Syringol sulfate

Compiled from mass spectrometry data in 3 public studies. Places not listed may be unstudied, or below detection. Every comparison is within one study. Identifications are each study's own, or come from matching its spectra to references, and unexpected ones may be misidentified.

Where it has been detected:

- urine (Homo sapiens); 2 studies
- blood serum (Homo sapiens with Plasmodium falciparum); 1 study
- blood serum (Homo sapiens); 1 study